**DYN2 – Dynein light chain 1, cytoplasmic, Saccharomyces cerevisiae**

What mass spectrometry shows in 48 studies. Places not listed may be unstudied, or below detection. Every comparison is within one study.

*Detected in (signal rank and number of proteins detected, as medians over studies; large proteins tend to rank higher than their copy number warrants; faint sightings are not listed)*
* cultured cells	no. 1500 of 3700 (44 studies, middle half 1000 to 1900)
* colonies	no. 1500 of 2500 (1 study)

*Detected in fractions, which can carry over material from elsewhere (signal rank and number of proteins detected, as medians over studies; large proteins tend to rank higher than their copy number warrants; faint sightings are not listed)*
* cultured cells, 6,000 g pellet	no. 430 of 4000 (1 study)
* cultured cells, 3,000 g pellet	no. 800 of 3900 (1 study)
* cultured cells, mitochondria	no. 950 of 4100 (1 study)
* cultured cells, 1,000 g pellet	no. 950 of 3900 (1 study)
* cultured cells, 12,000 g pellet	no. 1000 of 3600 (1 study)

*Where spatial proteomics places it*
* cytosol	yeast cells

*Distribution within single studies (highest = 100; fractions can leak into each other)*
* fractions of cultured cells: 50 kDa filter retentate 100, 30 kDa filter retentate 83, 100 kDa filter retentate 26
* fractions of cultured cells: 6,000 g pellet 100, 3,000 g pellet 55, 1,000 g pellet 40, 12,000 g pellet 26, down to 78,000 g pellet 4

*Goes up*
* Saccharomyces cerevisiae chemostat cultures at dilution rate 0.2 per hour | nitrogen limitation (C/N 30) vs carbon limitation | 2.3× (n=2)
* Saccharomyces cerevisiae chemostat cultures at dilution rate 0.2 per hour | nitrogen limitation (C/N 50) vs carbon limitation | 3.3× (n=2)
* Saccharomyces cerevisiae chemostat cultures at dilution rate 0.2 per hour | nitrogen limitation (C/N 115) vs carbon limitation | 3× (n=2)
* Saccharomyces cerevisiae cells grown in synthetic complete glucose medium | ups1Δ vs wild type | 1.6× (n=4)
* Saccharomyces cerevisiae cells | PAN3 deletion vs wild type | 1.6× (n=4)
* clarified lysate of Saccharomyces cerevisiae BY4742 cells from log-phase culture | desiccated and rehydrated soluble fraction vs total lysate | 2.5× (n=3)
* Saccharomyces cerevisiae cells | ethanol vs glucose as carbon source, wild type | 2× (n=4)

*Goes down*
* chromatin fraction of alpha-factor G1-arrested Saccharomyces cerevisiae cells | Zeocin vs untreated, in wild-type cells | 1.4× (n=3)
* Saccharomyces cerevisiae BY4741 yeast cells | spe1 deletion vs wild type, both under 6 h nitrogen starvation | quantified only in wild type (n=4)

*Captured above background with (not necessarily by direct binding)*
* anti-GFP pull-downs from rapamycin-treated Saccharomyces cerevisiae cells | eGFP-Atg8 pull-down vs untagged control | quantified only in eGFP-Atg8 bait (n=4)